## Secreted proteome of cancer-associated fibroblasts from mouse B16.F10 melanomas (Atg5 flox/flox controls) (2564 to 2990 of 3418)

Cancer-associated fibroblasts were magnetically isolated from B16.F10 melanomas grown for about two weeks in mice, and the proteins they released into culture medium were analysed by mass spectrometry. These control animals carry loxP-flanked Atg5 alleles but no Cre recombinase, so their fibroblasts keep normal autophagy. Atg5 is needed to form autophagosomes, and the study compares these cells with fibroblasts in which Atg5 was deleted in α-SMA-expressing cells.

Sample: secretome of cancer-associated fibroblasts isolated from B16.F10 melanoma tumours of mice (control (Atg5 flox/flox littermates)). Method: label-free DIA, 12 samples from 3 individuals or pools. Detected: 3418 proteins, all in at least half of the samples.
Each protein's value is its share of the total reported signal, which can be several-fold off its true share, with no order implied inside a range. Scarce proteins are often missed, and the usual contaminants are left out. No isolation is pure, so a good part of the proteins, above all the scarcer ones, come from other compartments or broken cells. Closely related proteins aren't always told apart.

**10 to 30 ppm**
Aamdc: usual location: cytoplasm; Abhd11: usual location: mitochondrion; Acaa1a: usual location: peroxisome; Acap2: usual location: endosome membrane and cell membrane; Acp2: usual location: lysosome; Acy3: usual location: apical cell membrane and cytoplasm; Adamtsl5; Aldh18a1: usual location: mitochondrion; Aldh6a1: usual location: mitochondrion; Alkbh5: usual location: nucleus; Ampd3; Arfgef2: usual location: cytoplasm and membrane; Arhgap30: usual location: cytoplasmic vesicle; Arid1a: usual location: nucleus; Arl2: usual location: mitochondrion and cytoplasm; Armt1; Ash2l: usual location: nucleus.
Atg4b: usual location: cytoplasm and cytosol; Atp2b1: usual location: cell membrane and basolateral cell membrane; Atp5f1c: usual location: mitochondrion; Atp5pd: usual location: mitochondrion; Atp5po: usual location: mitochondrion; Atxn10: usual location: cytoplasm and perinuclear region; Aup1: usual location: endoplasmic reticulum and lipid droplet; B3GNT2: usual location: Golgi; B4galt3: usual location: Golgi; Baiap2l1: usual location: cytoplasm and cytoskeleton; Bid: usual location: cytoplasm and mitochondrion; Bnip2: usual location: cytoplasm and perinuclear region; Bola1: usual location: mitochondrion; Bpnt2: usual location: Golgi; Brd4: usual location: nucleus and chromosome; Brix1: usual location: nucleus and nucleolus; C1qbp: usual location: mitochondrion and nucleus.
C1qtnf3: usual location: secreted; Calcoco1: usual location: cytoplasm and nucleus; Camk2g: usual location: sarcoplasmic reticulum membrane; Casc3: usual location: cytoplasm and perinuclear region; Cbfb: usual location: nucleus; Ccdc12; Ccdc25: usual location: cell membrane and endomembrane system; Ccdc6: usual location: cytoplasm and cytoskeleton; Ccdc9; Ccna2: usual location: nucleus and cytoplasm; Cd63: usual location: cell membrane and lysosome; Cdc37l1: usual location: cytoplasm; Cdh13: usual location: cell membrane and cytoplasm; Cdkn1a: usual location: cytoplasm and nucleus; Cdkn2aip: usual location: nucleus and nucleoplasm; Celsr2: usual location: cell membrane; Cert1: usual location: cytoplasm and Golgi.
Cetn2: usual location: cytoplasm and cytoskeleton; Cfap20: usual location: nucleus and cytoplasm; Cfap36: usual location: nucleus and cytoplasm; Chchd3: usual location: mitochondrion and cytoplasm; Chmp1a: usual location: cytoplasm and endosome membrane; Chtop: usual location: nucleus and nucleolus; Clmn: usual location: membrane and cytoplasm; Cln5: usual location: lysosome and membrane; Clpb: usual location: mitochondrion; Cmpk2: usual location: mitochondrion; Cmss1; Cmtr1: usual location: nucleus; Cnot4: usual location: cytoplasm and nucleus; Cnot7: usual location: nucleus and cytoplasm; Cog5: usual location: cytoplasm and cytosol; Col4a2: usual location: secreted and extracellular space; Commd3: usual location: cytoplasm and nucleus.
Cox4i1: usual location: mitochondrion; Cpne2: usual location: cytoplasm and nucleus; Cpsf2: usual location: nucleus; Cpsf3: usual location: nucleus; Crat: usual location: endoplasmic reticulum and peroxisome; Crlf1: usual location: secreted; Crtap: usual location: secreted and extracellular space; Csnk1a1: usual location: cytoplasm and cytoskeleton; Csnk2a2: usual location: nucleus and cytoplasm; Cul4b: usual location: cytoplasm and nucleus; Cux1: usual location: nucleus; Cwc27: usual location: nucleus; Cwf19l1; Cyb5r3: usual location: endoplasmic reticulum and mitochondrion; Dcaf7: usual location: cytoplasm and nucleus; Dcaf8: usual location: nucleus and cytoplasm; Dctd.
Ddx47: usual location: nucleus and nucleolus; Dhdh; Dhrs11: usual location: secreted; Dhrs4: usual location: peroxisome; Dhx30: usual location: cytoplasm and mitochondrion; Diaph1: usual location: cell membrane and cell projection; Dido1: usual location: cytoplasm and nucleus; Dip2c; Dlgap4: usual location: membrane; Dmxl2: usual location: cytoplasmic vesicle and secretory vesicle; Dnajc10: usual location: endoplasmic reticulum; Dock11; Eif1ad: usual location: nucleus; Eif2b1: usual location: cytoplasm and cytosol; Eif2d: usual location: cytoplasm; Elp6: usual location: cytoplasm and nucleus; Emg1: usual location: nucleus and nucleolus.
ENSEMBL:ENSBTAP00000001528; Eny2: usual location: nucleus and nucleoplasm; Exoc2: usual location: midbody and midbody ring; Exoc7: usual location: cytoplasm and cytosol; Exosc1: usual location: nucleus and nucleolus; Exosc5: usual location: nucleus and nucleolus; Ext1: usual location: Golgi and endoplasmic reticulum; F3: usual location: membrane; Fahd1: usual location: mitochondrion and cytoplasm; Fam221a; Fbxo6: usual location: cytoplasm; Fgfrl1: usual location: cell membrane; Fkbp6: usual location: cytoplasm and cytosol; Fn3krp; Focad: usual location: cell junction and focal adhesion; FRRS1: usual location: membrane; Gabarapl1: usual location: cytoplasmic vesicle and autophagosome.
Gale; Galnt7: usual location: Golgi; Gbf1: usual location: Golgi and endoplasmic reticulum; Gdf11: usual location: secreted; Get4: usual location: cytoplasm and cytosol; Gfer: usual location: mitochondrion; Gfm1: usual location: mitochondrion; Ggact; Gid8: usual location: cytoplasm and nucleus; Gigyf2; Glg1: usual location: cell membrane and Golgi; Glyr1: usual location: nucleus and chromosome; Gna13: usual location: membrane and melanosome; Gnaq: usual location: cell membrane and Golgi; Gnl1; Golga3: usual location: cytoplasm and Golgi; Gosr1: usual location: Golgi.
Gpkow: usual location: nucleus; Gsk3a; Gtpbp4: usual location: nucleus and nucleolus; Hadhb: usual location: mitochondrion and endoplasmic reticulum; Haus5: usual location: cytoplasm and cytoskeleton; Hdac6: usual location: cytoplasm and cytoskeleton; Hdhd5; Hebp1: usual location: cytoplasm; Hectd1; Heg1: usual location: cell membrane and cell junction; Hexim1: usual location: nucleus and cytoplasm; Hirip3: usual location: nucleus; Hmgcs1: usual location: cytoplasm; Homer3: usual location: cytoplasm and postsynaptic density; Hook3: usual location: cytoplasm and cytoskeleton; Hpgds: usual location: cytoplasm; Htatip2: usual location: cytoplasm.
Htt: usual location: cytoplasm and nucleus; Hyal2: usual location: cell membrane; Igsf3: usual location: membrane; Ikbkg: usual location: cytoplasm and nucleus; Ilkap: usual location: cytoplasm; Impdh1: usual location: cytoplasm and nucleus; Inpp5b: usual location: cytoplasm and cytosol; Irf2bp2: usual location: cytoplasm and nucleus; Isca2: usual location: mitochondrion; Isoc2a: usual location: cytoplasm and nucleus; Isy1: usual location: nucleus; Itch: usual location: cell membrane and cytoplasm; Itga1: usual location: membrane; Itsn2: usual location: cytoplasm; Jag1: usual location: membrane and cell membrane; Jmjd7: usual location: nucleus and cytoplasm; Kank2: usual location: cytoplasm and mitochondrion.
Kif13b; Kif14: usual location: nucleus and cytoplasm; Kif21a: usual location: cytoplasm and cytoskeleton; Kif2a: usual location: cytoplasm and cytoskeleton; Kpna6: usual location: cytoplasm; Lama2: usual location: secreted and extracellular space; Lamtor2: usual location: late endosome membrane and lysosome; Larp4b: usual location: cytoplasm and cytosol; Lcmt1; Leo1: usual location: nucleus; Letm1: usual location: mitochondrion; Lgals9: usual location: cytoplasm and nucleus; Limch1: usual location: cytoplasm and cytoskeleton; Lims1: usual location: cell junction and focal adhesion; Lrp6: usual location: cell membrane and endoplasmic reticulum; Lrp8: usual location: cell membrane and secreted; Lsm14a: usual location: cytoplasm and p-body.
Ltv1; Maged1: usual location: nucleus and cytoplasm; Man1a2: usual location: Golgi; Man2a2: usual location: Golgi; Map2k4: usual location: cytoplasm and nucleus; Map4k4: usual location: cytoplasm; Map7d1: usual location: cytoplasm and cytoskeleton; Max: usual location: nucleus and cell projection; Mcat: usual location: mitochondrion; Mcmbp: usual location: nucleus; Mecr: usual location: mitochondrion; Megf10: usual location: cell membrane and cell projection; Mical3: usual location: cytoplasm and cell cortex; Mindy1; Mlec: usual location: endoplasmic reticulum; Mmp11: usual location: secreted and extracellular space; Mon2: usual location: early endosome membrane.
Mpdz: usual location: cell membrane and apical cell membrane; Mpp1: usual location: cell membrane and cell projection; Mpzl1: usual location: membrane; Msi2: usual location: cytoplasm; Mta1: usual location: nucleus and cytoplasm; Mthfr; Mxra8: usual location: cell membrane and cell junction; Myh14; Myof: usual location: cell membrane and nucleus; Naa12; Nanp; Ncaph: usual location: nucleus and cytoplasm; Ncbp2: usual location: nucleus and cytoplasm; Ndrg2: usual location: cytoplasm and perinuclear region; Nedd1: usual location: cytoplasm and cytoskeleton; Nek7: usual location: nucleus and cytoplasm; Nelfa: usual location: nucleus.
Nfic: usual location: nucleus; Nfkb2: usual location: nucleus and cytoplasm; Nfyc: usual location: nucleus; Nip7: usual location: nucleus and nucleolus; Nisch: usual location: cell membrane and cytoplasm; Nme4: usual location: mitochondrion; Nmt2: usual location: cytoplasm and membrane; Nnmt: usual location: cytoplasm; Nob1: usual location: nucleus; Nop10: usual location: nucleus and nucleolus; Nptn: usual location: cell membrane and postsynaptic density; Nrbp1: usual location: cytoplasm and cell cortex; Nub1: usual location: nucleus; Nudcd3; Nudt16l1: usual location: nucleus; Nup153: usual location: nucleus and nuclear pore complex; Nup62: usual location: nucleus and nuclear pore complex.
Nup88: usual location: nucleus and nuclear pore complex; Nusap1: usual location: cytoplasm and nucleus; Nxn: usual location: cytoplasm and cytosol; Obscn: usual location: cytoplasm and myofibril; Ogfr: usual location: cytoplasm and nucleus; Olfml3: usual location: secreted; Os9: usual location: endoplasmic reticulum; Osbpl11: usual location: late endosome membrane and Golgi; Osbpl1a: usual location: late endosome; Otulin: usual location: cytoplasm; P2rx4: usual location: cell membrane and lysosome; Pafah2: usual location: cytoplasm and membrane; Paip2: usual location: cytoplasm; Papss1; Parn: usual location: nucleus and cytoplasm; Parvb: usual location: cell junction and focal adhesion; Pcbd2.
Pde12: usual location: mitochondrion; Pde6d: usual location: cytoplasm and cytosol; Pdgfa: usual location: secreted; Pds5a: usual location: nucleus; Pdzd11: usual location: cytoplasm and cell junction; Pes1: usual location: nucleus and nucleolus; Phb2: usual location: mitochondrion and cytoplasm; Phf3; Pikfyve: usual location: endosome membrane and early endosome membrane; Pla2g15: usual location: secreted and lysosome; Pml: usual location: nucleus and nucleoplasm; Poglut1: usual location: endoplasmic reticulum; Polr1d: usual location: nucleus and nucleolus; Polr3a; Ppan: usual location: nucleus and nucleolus; Ppil4: usual location: nucleus; Ppm1l: usual location: membrane.
Ppp1r18: usual location: cytoplasm and cytoskeleton; Ppp1r21: usual location: early endosome; Ppp1r9b: usual location: cytoplasm and cytoskeleton; Ppp2r1b; Ppp2r5a: usual location: cytoplasm and nucleus; Ppp2r5c: usual location: nucleus and chromosome; Ppp2r5e: usual location: cytoplasm; Ppp4r1; Ppp4r3a: usual location: cytoplasm and cytoskeleton; Ppwd1: usual location: nucleus; Prcc; Prkra: usual location: cytoplasm and perinuclear region; Prnp: usual location: cell membrane and Golgi; Prorsd1; Prp4k: usual location: nucleus and chromosome; Prpf31: usual location: nucleus and cajal body; Prpf6: usual location: nucleus and nucleoplasm.
Psmd10: usual location: cytoplasm and nucleus; Psmg2: usual location: nucleus; Ptges2: usual location: Golgi and nucleus; Pum2: usual location: cytoplasm and cytoplasmic granule; Pycard: usual location: cytoplasm and inflammasome; Q3TQI7 (Splicing factor C9orf78 homolog): usual location: nucleus and chromosome; Q3UE31 (Uncharacterized protein KIAA0930 homolog); Q5EBG8 (Uncharacterized protein C1orf50 homolog); Q9CRC3 (UPF0235 protein C15orf40 homolog); Q9CWU4 (UPF0690 protein C1orf52 homolog); Q9D937 (Uncharacterized protein C11orf98 homolog); Rab1b: usual location: cytoplasm and membrane; Rab5b: usual location: cell membrane and early endosome membrane; Rab8b: usual location: cell membrane and cytoplasmic vesicle; Rabac1: usual location: cell membrane and cytoplasm; Rala: usual location: cell membrane and cleavage furrow; Ralb: usual location: cell membrane and midbody.
Ranbp10: usual location: cytoplasm and nucleus; Rap2c: usual location: cytoplasm and recycling endosome membrane; Rapgef2: usual location: cytoplasm and perinuclear region; Rapgef4: usual location: cytoplasm and membrane; Rbm26; Rbms2: usual location: nucleus; REFSEQ:XP_585019; Rela: usual location: nucleus and cytoplasm; Relch: usual location: recycling endosome and Golgi; Rex1bd; Rgs10: usual location: cytoplasm and cytosol; Rif1: usual location: nucleus and chromosome; Rmdn1: usual location: cytoplasm and cytoskeleton; Rnaseh2b: usual location: nucleus; Rnf2: usual location: nucleus and cytoplasm; Rnf213: usual location: cytoplasm and cytosol; RO60: usual location: cytoplasm.
Rp2: usual location: cell membrane and cell projection; Rpf2: usual location: nucleus and nucleolus; Rpp25l: usual location: nucleus; Rpp30: usual location: nucleus and nucleolus; Rraga: usual location: cytoplasm and nucleus; Rras2: usual location: cell membrane and Golgi; Rrm2: usual location: cytoplasm and nucleus; Rrp15; Rsrc2; Rwdd1; Sap18: usual location: nucleus and cytoplasm; Sash1: usual location: cytoplasm; Scaf11; Scaf4: usual location: nucleus; Scrn2; Sdhb: usual location: mitochondrion; Sec24a: usual location: cytoplasmic vesicle and copii-coated vesicle membrane.
Selenoh; Sema3c: usual location: secreted; Sema6a: usual location: cell membrane; Sema7a: usual location: cell membrane; Septin10: usual location: cytoplasm and cytoskeleton; Setd3: usual location: cytoplasm and nucleus; Sh3glb1: usual location: cytoplasm and Golgi; Shoc2: usual location: cytoplasm and nucleus; Skic2: usual location: nucleus and cytoplasm; Slc16a3: usual location: cell membrane and basolateral cell membrane; Slc25a13: usual location: mitochondrion; Slc39a6: usual location: cell membrane and cell projection; Slc4a1ap; Slc6a6: usual location: cell membrane; Smpdl3b: usual location: secreted and cell membrane; Sned1: usual location: secreted and extracellular space; Snrpc: usual location: nucleus.
Srpk1: usual location: cytoplasm and nucleus; Srpk2: usual location: cytoplasm and nucleus; Srsf11; Stard5; Stat1: usual location: cytoplasm and nucleus; Stat5b: usual location: cytoplasm and nucleus; Stat6: usual location: cytoplasm and nucleus; Stau1: usual location: cytoplasm and rough endoplasmic reticulum; Stk38: usual location: nucleus and cytoplasm; Stk4: usual location: cytoplasm and nucleus; Stn1: usual location: nucleus and chromosome; Strip1: usual location: cytoplasm; Supt6h: usual location: nucleus; Syap1: usual location: cytoplasm and perinuclear region; Sympk: usual location: cytoplasm and cytoskeleton; Tab1: usual location: cytoplasm and cytosol; Tacc1: usual location: cytoplasm and nucleus.
Tbc1d17: usual location: cytoplasmic vesicle and autophagosome; Tbc1d23: usual location: Golgi and cytoplasmic vesicle; Tbc1d5: usual location: endosome membrane and cytoplasmic vesicle; Tbc1d9b: usual location: membrane; Tbl1x: usual location: nucleus; Thnsl2; Thoc2: usual location: nucleus and cytoplasm; Thtpa: usual location: cytoplasm; Tmx1: usual location: endoplasmic reticulum and mitochondrion; Top2b: usual location: nucleus and nucleolus; Tor1aip2: usual location: endoplasmic reticulum and nucleus; Tor1b: usual location: endoplasmic reticulum and nucleus; Tp53bp1: usual location: nucleus and chromosome; Tpx2: usual location: nucleus and cytoplasm; Trmt6: usual location: nucleus; Ttyh3: usual location: cell membrane; Tubb2b: usual location: cytoplasm and cytoskeleton.
Ubash3b: usual location: cytoplasm and nucleus; Ube2d3: usual location: cell membrane and endosome membrane; Ube2o: usual location: cytoplasm and nucleus; Ube4a: usual location: cytoplasm; Ube4b: usual location: cytoplasm and nucleus; Ublcp1: usual location: nucleus; Ubr2: usual location: nucleus and chromosome; Ubxn4: usual location: endoplasmic reticulum and nucleus; Ubxn7: usual location: nucleus; Uckl1: usual location: cytoplasm and nucleus; Upf3b; Uprt: usual location: cytoplasm and nucleus; Uri1: usual location: nucleus and cytoplasm; Vamp3/Vamp2: usual location: early endosome membrane and recycling endosome membrane; Vamp5: usual location: cell membrane and endomembrane system; Vamp7: usual location: cytoplasmic vesicle and secretory vesicle membrane; Vdac2: usual location: mitochondrion and membrane.
Vps18: usual location: late endosome membrane and lysosome; Vps41: usual location: endosome membrane and late endosome membrane; Washc1: usual location: early endosome membrane and recycling endosome membrane; Washc3: usual location: early endosome; Wdr11: usual location: cytoplasm and cytoskeleton; Wdr4: usual location: nucleus and chromosome; Wdr45: usual location: preautophagosomal structure and cytoplasm; Wfs1: usual location: endoplasmic reticulum and cytoplasmic vesicle; Wipf2: usual location: cytoplasm and cytoskeleton; Wtap: usual location: nucleus and nucleoplasm; Xylb; Ylpm1: usual location: nucleus; Ypel5: usual location: nucleus and cytoplasm; Ythdf3: usual location: cytoplasm and cytosol; Zc3h11a: usual location: nucleus; Znf428; Znf593: usual location: nucleus and nucleolus.
Znf638: usual location: nucleus; Zwilch: usual location: chromosome and centromere.